# Camk2g, Calcium/calmodulin-dependent protein kinase type II subunit gamma, Rattus norvegicus

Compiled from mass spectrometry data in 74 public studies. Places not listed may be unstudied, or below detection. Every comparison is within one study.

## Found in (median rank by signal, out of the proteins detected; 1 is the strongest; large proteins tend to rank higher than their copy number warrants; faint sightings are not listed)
  spinal dorsal horn | rank 140 of 1700 (1 study)
  neocortex | rank 380 of 3300 (1 study)
  frontal cortex | rank 540 of 5800 (2 studies, 470 to 620)
  skeletal muscle | rank 430 of 2600 (2 studies, 420 to 430)
  brain | rank 490 of 2800 (7 studies, 34 to 680)
  ependymal cells | rank 320 of 1100 (1 study)
  plantaris muscle | rank 320 of 1100 (1 study)
  medial amygdala | rank 660 of 4500 (1 study)
  spinal cord | rank 760 of 5500 (4 studies, 210 to 1300)
  hippocampus | rank 800 of 4200 (10 studies, middle half 600 to 960)
  visual cortex | rank 620 of 1900 (1 study)
  medial prefrontal cortex | rank 960 of 4500 (1 study)
  lateral septum | rank 910 of 3800 (1 study)
  cerebral cortex | rank 930 of 3900 (1 study)
  right atrium | rank 1200 of 5700 (1 study)
  nucleus accumbens | rank 1200 of 5900 (2 studies, 1100 to 1300)
  muscle | rank 620 of 1400 (1 study)
  cortical neurons | rank 990 of 3300 (2 studies, 900 to 1100)
  left atrium | rank 1300 of 5600 (1 study)
  lung | rank 1200 of 5100 (3 studies, 940 to 1900)
  prostate | rank 1200 of 3900 (1 study)
  cerebellar white matter | rank 1300 of 4900 (1 study)
  cerebellum molecular layer | rank 1400 of 5100 (1 study)
  right ventricle | rank 1400 of 5300 (1 study)
  left ventricle | rank 1500 of 5400 (1 study)
  cultured neuronal cells | rank 1700 of 6300 (1 study)
  spleen | rank 1200 of 2600 (1 study)
  INS-1E cells | rank 2500 of 10000 (1 study)
  neurointermediate lobe of pituitary | rank 2200 of 7400 (2 studies, 2000 to 2400)
  PC12 cells | rank 1400 of 2900 (2 studies, 880 to 1900)
  heart | rank 1800 of 4400 (7 studies, 1100 to 2500)
  atrial cardiomyocytes | rank 1900 of 4400 (1 study)
  glomerulus | rank 2400 of 6200 (1 study)
  trigeminal ganglion | rank 2100 of 4800 (1 study)
  testis | rank 1700 of 2900 (3 studies, 1400 to 1700)
  heart ventricle | rank 1500 of 2100 (1 study)
  bone marrow mesenchymal stromal cells | rank 2800 of 7300 (1 study)
  heart left ventricle | rank 1900 of 3300 (3 studies, 1300 to 2000)
  cardiomyocytes | rank 2000 of 3000 (3 studies, 910 to 2000)
  R28 cells | rank 2400 of 4200 (1 study)
  NR8383 cells | rank 3000 of 6000 (1 study)
  astrocytes | rank 2500 of 3700 (1 study)
  kidney tubules | rank 3300 of 5900 (1 study)
  kidney | rank 4000 of 7300 (3 studies, 2700 to 4600)
  primitive heart tube | rank 4100 of 7100 (1 study)
  heart primordium | rank 4800 of 7200 (1 study)

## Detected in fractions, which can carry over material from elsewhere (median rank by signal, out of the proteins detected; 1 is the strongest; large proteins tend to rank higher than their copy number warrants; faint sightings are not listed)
  striatum, membranes | rank 100 of 2400 (1 study)
  brain, synaptic vesicles | rank 140 of 2300 (2 studies, 130 to 150)
  frontal cortex, synaptosomes | rank 320 of 6700 (1 study)
  forebrain, postsynaptic density lattice | rank 100 of 360 (1 study)
  prefrontal cortex, synaptosomes | rank 310 of 1800 (1 study)
  INS-1E cells, membranes | rank 1300 of 9300 (1 study)
  hippocampus, synaptoneurosomes | rank 1000 of 3800 (1 study)

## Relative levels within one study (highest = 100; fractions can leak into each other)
  brain 100, skeletal muscle 13, lung 4, heart 3, down to liver 1
  skeletal muscle 100, lung 26, testis 18, kidney 9
  fractions of INS-1E cells: membranes 100, whole 46, nucleus 30, cytoplasm 25

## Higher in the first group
  1 day of differentiation vs undifferentiated myoblasts [membrane-enriched fraction of rat L6 myoblast cell line differentiated into myotubes]: 1.5× (n=3)
  3 days of differentiation vs undifferentiated myoblasts [membrane-enriched fraction of rat L6 myoblast cell line differentiated into myotubes]: 2× (n=3)
  7-day myotubes vs undifferentiated myoblasts [membrane-enriched fraction of rat L6 myoblast cell line differentiated into myotubes]: 2.6× (n=3)
  ATG5 knockout vs wild type [rat PC12 cells (total cell lysate)]: 1.9× (n=3)

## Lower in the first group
  angiotumoroid (tumor cells plus microvascular fragments) vs tumor cell spheroid [angiotumoroids of primary rat breast tumor cells co-cultured with adipose-derived microvascular fragments in low-attachment culture vs spheroids of primary rat breast tumor cells grown in low-attachment culture]: 1.9× (n=4)

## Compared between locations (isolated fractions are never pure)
  synaptic vesicle fraction vs synaptosome fraction [Rattus norvegicus brain]: 4.3× lower (n=3)
  brain vs liver [Rattus norvegicus]: quantified only in brain (n=3)
  cytoplasm vs total lysate [Rattus norvegicus INS-1E cells]: 2.7× lower (n=3)
  membrane fraction vs total lysate [Rattus norvegicus INS-1E cells]: 1.8× higher (n=3)
  nucleus vs total lysate [Rattus norvegicus INS-1E cells]: 1.5× lower (n=3)
  kidney vs lung [Rattus norvegicus]: 4.9× lower (n=8, technical repeats)
  tubules vs glomeruli, after ex vivo perifusion [Rattus norvegicus]: 2.4× lower (n=3)
  liver vs brain [Rattus norvegicus]: 430× lower (n=8, technical repeats)
  lung vs kidney [Rattus norvegicus]: 2.7× higher (n=4)
  skeletal muscle vs heart [Rattus norvegicus]: 5.7× higher (n=8, technical repeats)
  leg muscle vs kidney [Rattus norvegicus]: 12× higher (n=4)
  testis vs kidney [Rattus norvegicus]: 2.1× higher (n=4)

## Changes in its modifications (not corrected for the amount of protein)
  S321 phosphorylation (P11730): aripiprazole vs untreated [differentiated rat L6 myotubes]: 2.3× lower (n=4)
  S325 phosphorylation (P11730): DNP vs untreated [differentiated rat L6 myotubes]: 3.1× lower (n=4)
  S325 phosphorylation (P11730): aripiprazole vs untreated [differentiated rat L6 myotubes]: 3.7× lower (n=4)
  S325 phosphorylation (P11730): AICAR and A-769662 vs untreated [differentiated rat L6 myotubes]: 2.7× lower (n=3)
  S325 phosphorylation (P11730): thapsigargin vs untreated [differentiated rat L6 myotubes]: 2.3× higher (n=4)
  S325 phosphorylation (P11730): hyperosmotic stress vs untreated [differentiated rat L6 myotubes]: 6.6× higher (n=3)
  S340 and/or S346 phosphorylation (P11730): thapsigargin vs untreated [differentiated rat L6 myotubes]: 7.9× higher (n=4)
  T287 phosphorylation (P11730): hyperosmotic stress vs untreated [differentiated rat L6 myotubes]: 1.6× lower (n=3)
  T380 phosphorylation (P11730): aripiprazole vs untreated [differentiated rat L6 myotubes]: 1.8× lower (n=4)
  T380 phosphorylation (P11730): hyperosmotic stress vs untreated [differentiated rat L6 myotubes]: 2× lower (n=3)